Arabidopsis thaliana leaf chloroplasts: anti-c-myc pull-down of myc-tagged FtsH12 versus wild-type chloroplasts

FtsH12 is an ATP-dependent zinc metalloprotease of the chloroplast envelope, proposed to form an import motor complex with the proteolytically inactive FtsHi proteins and plastid NAD-malate dehydrogenase. Plants lacking FtsH12 die as embryos, so a myc-tagged copy driven by the native FtsH12 promoter was introduced into an ftsh12 T-DNA insertion line, and it fully complemented the mutant. Chloroplasts from six-week-old leaves were solubilized with mild detergents (beta-dodecylmaltoside and digitonin), and tagged FtsH12 was captured on anti-c-myc magnetic beads. The control was wild-type chloroplasts processed with the same anti-c-myc beads.

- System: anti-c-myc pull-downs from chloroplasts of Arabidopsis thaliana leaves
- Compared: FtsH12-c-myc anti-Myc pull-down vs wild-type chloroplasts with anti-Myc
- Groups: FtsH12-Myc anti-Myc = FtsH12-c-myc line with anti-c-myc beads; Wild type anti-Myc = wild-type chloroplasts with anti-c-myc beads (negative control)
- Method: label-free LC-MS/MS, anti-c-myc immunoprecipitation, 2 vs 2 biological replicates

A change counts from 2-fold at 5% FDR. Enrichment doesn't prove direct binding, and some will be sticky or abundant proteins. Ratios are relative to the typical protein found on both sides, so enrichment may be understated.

Of 34 proteins compared, 1 was enriched.

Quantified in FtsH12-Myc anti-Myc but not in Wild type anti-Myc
symbol	description	replicates detected
FTSH12	ATP-dependent zinc metalloprotease FTSH 12, chloroplastic	2/2

FtsH12 itself was detected in the tagged-line pull-downs and not detected in the wild-type control, which confirms that the bait was captured. With only two pull-downs on each side, weaker co-purifying partners of the proposed import motor complex may not stand apart from background binding to the beads.